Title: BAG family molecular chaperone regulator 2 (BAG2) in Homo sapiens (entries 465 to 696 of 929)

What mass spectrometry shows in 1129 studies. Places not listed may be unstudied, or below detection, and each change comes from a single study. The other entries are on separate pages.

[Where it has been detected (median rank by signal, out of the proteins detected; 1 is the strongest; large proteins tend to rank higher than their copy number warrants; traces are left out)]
- THP-1 cells (Homo sapiens with Mycobacterium marinum) [#1500 of 3100 (1 study)]
- H1688 cells [#1300 of 2200 (1 study)]
- skeletal muscle [#1600 of 3200 (5 studies, 480 to 2300)]
- Capan-2 cells [#1400 of 2400 (3 studies, 1300 to 2800)]
- heart [#1700 of 3600 (4 studies, 960 to 2700)]
- MCF10A cells [#2100 of 5600 (5 studies, 850 to 3200)]
- infected red blood cells (Plasmodium falciparum with Homo sapiens) [#1200 of 1900 (1 study)]
- leukemic stem/progenitor cells [#2500 of 7800 (1 study)]
- Caki-1 cells [#1500 of 2800 (2 studies, 1400 to 1600)]
- rectal cancer [#1800 of 4000 (1 study)]
- C-28/I2 cells [#1800 of 3800 (1 study)]
- HaCaT cells [#2200 of 5800 (5 studies, 1100 to 3100)]
- glioblastoma stem cells [#1600 of 2900 (2 studies, 1200 to 1900)]
- placental villi (Homo sapiens with Zika virus) [#1600 of 3200 (1 study)]
- SCC-25 cells [#1600 of 3300 (1 study)]
- 22Rv1 cells [#2100 of 5100 (5 studies, 970 to 3200)]
- prostate [#1500 of 2500 (3 studies, 960 to 3100)]
- alveolar type 2 epithelial cells [#1500 of 2600 (1 study)]
- keratinocytes [#1900 of 4200 (2 studies)]
- SH-SY5Y cells [#2500 of 7500 (13 studies, middle half 1600 to 2900)]
- metastatic tumor [#1300 of 2100 (1 study)]
- endothelial colony forming cells [#2700 of 8300 (1 study)]
- acute myeloid leukemia cells [#1900 of 4300 (1 study)]
- monocyte-derived macrophages [#2300 of 6300 (2 studies, 2000 to 2600)]
- HCCLM3 cells [#2200 of 5800 (1 study)]
- placental villi [#1700 of 3200 (1 study)]
- SF188 cells [#1600 of 2800 (1 study)]
- HPDE cells [#1500 of 2500 (1 study)]
- stem cell-derived cerebral organoids [#2200 of 5600 (1 study)]
- pluripotent stem cells [#2200 of 5600 (1 study)]
- iPSC-derived midbrain dopaminergic neurons [#2400 of 6800 (2 studies, 2300 to 2600)]
- Huh-7 Lunet cells [#1500 of 2700 (1 study)]
- LS1034 cells [#2700 of 7900 (1 study)]
- platelets [#1800 of 3800 (2 studies, 1300 to 2400)]
- CD34+ hematopoietic stem/progenitor cells [#2500 of 7000 (1 study)]
- induced hepatocytes [#2300 of 5900 (1 study)]
- thyroid gland [#1900 of 4100 (2 studies, 1800 to 2100)]
- aortic valve [#1900 of 3800 (1 study)]
- HSC-6 cells [#1700 of 3200 (1 study)]
- 786-O cells [#1400 of 2200 (1 study)]
- MUTZ-3 cells [#2000 of 4200 (1 study)]
- Patu-T cells [#1600 of 2800 (1 study)]
- iPSC-derived cardiac cells [#2500 of 6800 (1 study)]
- U937 cells [#2300 of 5400 (6 studies, 1100 to 2700)]
- OCI cells [#1700 of 2900 (1 study)]
- CuFi-5 cells [#1900 of 3700 (1 study)]
- pancreatic neuroendocrine neoplasm [#2600 of 7000 (1 study)]
- iPSC-derived microglia [#2600 of 6700 (2 studies, 2000 to 3100)]
- breast [#2600 of 6600 (2 studies, 1900 to 3300)]
- BE(2)-C cells [#2400 of 5400 (2 studies, 1000 to 3700)]
- RERF-LC-KJ cells [#1800 of 3300 (1 study)]
- KMS-34 cells [#2200 of 4700 (1 study)]
- ovarian tumor [#2700 of 7300 (3 studies, 2700 to 2800)]
- iPSC-derived retinal pigment epithelium [#2800 of 7600 (1 study)]
- HGEK-16 gingival keratinocytes (Homo sapiens with Aggregatibacter actinomycetemcomitans) [#1800 of 3300 (1 study)]
- cartilage chondrocytes [#1800 of 3100 (1 study)]
- MM.1S cells [#2400 of 5600 (8 studies, middle half 2200 to 2700)]
- SK-N-BE(2) cells (Homo sapiens with Human alphaherpesvirus 3) [#2400 of 5600 (1 study)]
- N/TERT-1 keratinocytes [#2700 of 6900 (1 study)]
- HCC1937 cells [#2100 of 4100 (1 study)]
- UPMM3 cells [#1800 of 3200 (1 study)]
- lung endothelial cells [#3000 of 8500 (1 study)]
- cardiac endothelial cells [#3000 of 8400 (1 study)]
- kidney endothelial cells [#3000 of 8500 (1 study)]
- stem cell-derived cardiomyocyte aggregates [#2100 of 4000 (1 study)]
- carotid atherosclerotic plaque [#2200 of 4400 (1 study)]
- peripheral blood mononuclear cells [#2600 of 6100 (4 studies, 1800 to 3800)]
- head and neck squamous cell carcinoma tumor [#3200 of 9200 (1 study)]
- kidney [#2600 of 6400 (1 study)]
- iPSC-derived cardiomyocyte differentiation culture [#2200 of 4400 (1 study)]
- MCF-7 cells [#2800 of 7000 (16 studies, middle half 2100 to 3500)]
- tumor [#2600 of 6200 (1 study)]
- vertebra [#2500 of 5700 (1 study)]
- nasal mucosa [#2100 of 4000 (1 study)]
- anus [#1700 of 2600 (1 study)]
- hepatocytes [#2300 of 4500 (5 studies, 1600 to 3000)]
- N/TERT keratinocytes [#2300 of 4700 (1 study)]
- temporal artery [#2200 of 4200 (1 study)]
- LN-229 cells [#1800 of 2900 (1 study)]
- SK-N-BE(2) cells [#2800 of 6600 (2 studies, 2600 to 2900)]
- aortic endothelial cells [#2700 of 6100 (2 studies, 2300 to 3000)]
- breast tumor [#2300 of 4500 (4 studies, 1400 to 2700)]
- D283 Med cells [#3400 of 9600 (1 study)]
- HPAF-II cells [#2400 of 4900 (1 study)]
- 2-cell embryo [#2700 of 6100 (1 study)]
- hepatocyte spheroids [#2000 of 3400 (2 studies, 1900 to 2100)]
- chronic lymphocytic leukemia cells [#2200 of 4000 (2 studies, 1800 to 2600)]
- prefrontal cortex [#3200 of 8500 (1 study)]
- BT-20 cells [#3200 of 8100 (1 study)]
- soleus muscle [#2400 of 4700 (2 studies, 1600 to 3200)]
- HGEK-16 gingival keratinocytes (Homo sapiens with Aggregatibacter aphrophilus) [#2000 of 3300 (1 study)]
- articular chondrocytes [#3000 of 7200 (1 study)]
- neural stem cells [#3300 of 8400 (2 studies, 2400 to 4100)]
- HFF cells infected with parasites (Toxoplasma gondii with Homo sapiens) [#2300 of 4000 (1 study)]
- NCI-H1650 cells [#2100 of 3300 (1 study)]
- liver sinusoidal endothelial cells [#3000 of 6800 (1 study)]
- HPAC cells [#2800 of 6100 (1 study)]
- pancreatic cancer cell lines [#2100 of 3500 (1 study)]
- blastocyst [#2800 of 5800 (1 study)]
- PEO1 cells [#2900 of 6300 (1 study)]
- cerebral organoids [#2800 of 5700 (4 studies, 1900 to 4000)]
- melanoma [#3200 of 7300 (3 studies, 2100 to 3300)]
- mature monocyte-derived dendritic cells [#2300 of 3800 (1 study)]
- HGEK-16 gingival keratinocytes (Homo sapiens with Aggregatibacter aphrophilus with Aggregatibacter actinomycetemcomitans) [#2100 of 3300 (1 study)]
- endometrium [#2300 of 4000 (1 study)]
- T47D cells [#2500 of 4600 (4 studies, 820 to 4000)]
- monocyte-derived mature dendritic cells (Homo sapiens with Human alphaherpesvirus 2) [#2300 of 3800 (1 study)]
- skull [#2700 of 5100 (1 study)]
- primary hepatocytes [#2700 of 5400 (2 studies, 2400 to 3100)]
- UPMM2 cells [#2000 of 3000 (1 study)]
- HGEK-16 gingival keratinocytes [#2100 of 3100 (1 study)]
- low-grade serous ovarian carcinoma cell lines [#2800 of 5500 (1 study)]
- HEK293T cells (Homo sapiens with Severe acute respiratory syndrome coronavirus 2) [#2700 of 5200 (1 study)]
- adipocytes [#2300 of 3700 (2 studies, 1900 to 2700)]
- lung tumor [#2600 of 4700 (5 studies, 1400 to 3400)]
- CA1 region of hippocampus [#2800 of 5300 (1 study)]
- enteroids [#3000 of 6300 (1 study)]
- BxPC-3 cells [#2200 of 3400 (2 studies)]
- retinal pigment epithelium [#3200 of 7100 (1 study)]
- kidney tubulointerstitium [#3200 of 6800 (1 study)]
- iPSC-derived neuronal cells [#3400 of 7600 (1 study)]
- pancreas [#3100 of 6400 (2 studies, 2700 to 3500)]
- meninges [#2200 of 3100 (1 study)]
- HaCaT cells (Homo sapiens with Human alphaherpesvirus 1) [#2900 of 5800 (1 study)]
- NCI-H660 cells [#3800 of 9500 (1 study)]
- iPSC-derived macrophages [#3700 of 9100 (1 study)]
- occipital artery [#2500 of 4200 (1 study)]
- liver [#2800 of 5100 (11 studies, middle half 2100 to 3300)]
- Mast97 cells [#3700 of 8700 (1 study)]
- skin [#2800 of 5200 (3 studies, 2200 to 2900)]
- placenta barrier model [#3300 of 7000 (1 study)]
- Huh7 xenograft tumor (Homo sapiens with Mus musculus) [#2600 of 4400 (1 study)]
- tonsil [#2900 of 5000 (1 study)]
- brain [#3000 of 5500 (2 studies, 2800 to 3300)]
- pancreatic islets [#3100 of 5800 (2 studies)]
- naive T cells [#3000 of 5400 (1 study)]
- substantia nigra [#3000 of 5000 (2 studies, 2600 to 3300)]
- intestinal organoid monolayers (Homo sapiens with microbial community) [#3300 of 6300 (1 study)]
- lung adenocarcinoma cells [#3500 of 7100 (2 studies, 2900 to 4200)]
- urothelial tumor cells [#2600 of 3700 (1 study)]
- Merkel cell carcinoma xenograft tumor (Homo sapiens with Mus musculus) [#4400 of 11000 (1 study)]
- CD34+ bone marrow cells [#2700 of 4100 (1 study)]
- TEX cells [#3500 of 6800 (1 study)]
- pancreatic duct-like organoids [#3000 of 5000 (2 studies, 2400 to 3700)]
- kidney tubules [#3000 of 5000 (1 study)]
- hippocampus [#3100 of 5000 (2 studies, 2900 to 3200)]
- OPM-2 cells [#3900 of 8100 (1 study)]
- CD4+CCR6+ T cells [#3100 of 5000 (1 study)]
- blood outgrowth endothelial cells [#4000 of 8300 (1 study)]
- memory T cells [#3200 of 5500 (1 study)]
- midbrain organoids [#3500 of 6300 (1 study)]
- skin-derived mast cells [#2800 of 4100 (1 study)]
- anterior lens capsule [#3300 of 5500 (1 study)]
- cortical organoids [#3100 of 4800 (1 study)]
- high-grade glioma [#3000 of 4600 (1 study)]
- pancreatic stroma [#3300 of 5300 (1 study)]
- liver endothelial cells [#4200 of 8400 (1 study)]
- neutrophils [#3200 of 5000 (1 study)]
- OCI-AML3 cells [#3000 of 4300 (3 studies, 2300 to 3000)]
- ovarian carcinoma [#3000 of 4400 (1 study)]
- microglia [#3900 of 7200 (1 study)]
- urothelial cells [#4000 of 7500 (1 study)]
- exocrine pancreas parenchyma [#3600 of 5900 (1 study)]
- pelvis [#3400 of 5400 (1 study)]
- urothelial cells (Homo sapiens with BK polyomavirus) [#4000 of 7500 (1 study)]
- double-positive cells [#3500 of 5800 (1 study)]
- induced neurons [#4100 of 7600 (3 studies, 3900 to 4300)]
- peripheral blood AML blasts [#3500 of 5500 (1 study)]
- SK-BR-3 cells [#3500 of 5600 (1 study)]
- liver metastasis [#4000 of 7000 (1 study)]
- cerebral cortex [#3500 of 5500 (1 study)]
- hESC-derived organoids [#4000 of 7200 (1 study)]
- LNCaP cells [#3800 of 6300 (5 studies, 2100 to 4100)]
- kidney cortex [#3800 of 6200 (1 study)]
- medulloblastoma [#4200 of 7700 (2 studies, 3700 to 4700)]
- iPSC-derived midbrain progenitor cells [#4000 of 6700 (1 study)]
- white matter [#4100 of 6900 (1 study)]
- hippocampal graft (Homo sapiens with Mus musculus) [#4300 of 7600 (1 study)]
- iPSC-derived neural cells [#4500 of 8300 (1 study)]
- MAST109 cells [#4700 of 8700 (1 study)]
- peripheral blood leukemia cells [#3700 of 5600 (3 studies, 3100 to 3800)]
- KCNR cells [#4700 of 8700 (1 study)]
- prostate cancer organoids [#4300 of 7100 (1 study)]
- neurons [#3900 of 5800 (1 study)]
- VCaP cells [#4100 of 6300 (2 studies, 3600 to 4600)]
- medulloblastoma tumor [#4800 of 8300 (1 study)]
- colon goblet cells [#4300 of 6800 (1 study)]
- jejunal mucosa [#4400 of 6400 (1 study)]
- NCI-H929 cells [#5000 of 8500 (1 study)]
- exocrine pancreas [#4500 of 6700 (1 study)]
- MCF7 and T47D cells [#4700 of 7400 (1 study)]
- iPSC-derived neurons [#4800 of 7500 (4 studies, 2700 to 5500)]
- mammary xenograft tumor (Homo sapiens with Mus musculus) [#5300 of 8300 (1 study)]
- 1321N1 cells [#6900 of 11000 (1 study)]

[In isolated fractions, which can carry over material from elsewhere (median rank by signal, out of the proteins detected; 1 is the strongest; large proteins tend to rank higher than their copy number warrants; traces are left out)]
- K562 cells, lysosomal insoluble fraction [#23 of 3600 (1 study)]
- foreskin fibroblasts, nucleus [#140 of 4500 (1 study)]
- U2OS cells, microtubule-enriched residue [#150 of 2800 (1 study)]
- HEK293T cells, REEP5-positive ER membrane vesicles [#200 of 3700 (1 study)]
- melanoma cells, 80S monosomes [#61 of 250 (1 study)]
- Huh7 cells, polysomes (Homo sapiens with Dengue virus) [#130 of 880 (1 study)]
- MDA-MB-231 cells, nucleus [#320 of 4600 (1 study)]
- SUM159PT cells, lipid droplets [#120 of 620 (1 study)]
- MDA-MB-231 cells, membranes [#320 of 4300 (1 study)]
- K562 cells, mitochondria [#280 of 3100 (1 study)]
- mammary epithelial cells, ribosomes [#150 of 880 (1 study)]
- Huh7 cells, polysomes (Homo sapiens with Zika virus) [#160 of 960 (1 study)]
- Huh7 cells, polysomes (Homo sapiens with Poliovirus) [#160 of 990 (1 study)]
- Huh7 cells, polysomes [#170 of 990 (1 study)]
- engineered vascular tissue, ECM-enriched extract (guanidine) [#590 of 7800 (1 study)]
- HEK293T cells, SEC61b-positive ER membrane vesicles [#280 of 1700 (1 study)]
- NLF cells, plasma membrane [#460 of 4300 (1 study)]
- K562 cells, lysosomes [#430 of 3700 (1 study)]
- Kelly cells, plasma membrane [#420 of 3400 (1 study)]
- SK-N-AS cells, plasma membrane [#490 of 4400 (1 study)]
- U2OS cells, chromatin [#460 of 3600 (2 studies, 240 to 670)]
- IMR-90 cells, soluble fraction [#710 of 7100 (1 study)]
- Jurkat cells, extracellular vesicles [#580 of 4600 (1 study)]
- MDA-MB-231 cells, cytosol [#570 of 4200 (1 study)]
- lung adenocarcinoma cell lines, membranes [#420 of 2200 (1 study)]
- HEK293 cells, cytosol [#520 of 3500 (1 study)]
- MDS-L cells, nucleus [#460 of 2400 (1 study)]
- IMR-90 cells, insoluble fraction [#800 of 7300 (1 study)]
- dental pulp stem cells, culture medium [#460 of 2300 (1 study)]
- BLaER1 cells, chromatin [#660 of 4800 (1 study)]
- stem cells from human exfoliated deciduous teeth, culture medium [#440 of 2100 (1 study)]
- K562 cells, mitochondria insoluble fraction [#500 of 2700 (1 study)]
- fibroblasts, mitochondria [#470 of 2300 (1 study)]
- breast fibroblasts, extracellular vesicles [#450 of 1900 (1 study)]
- IMR-5 cells, plasma membrane [#710 of 4500 (1 study)]
- THP-1 macrophages, lipid droplets [#420 of 1600 (1 study)]
- iPSC-derived cardiac fibroblast matrix, decellularized extracellular matrix [#800 of 5700 (1 study)]
- PC-3 cells, membranes [#730 of 4600 (1 study)]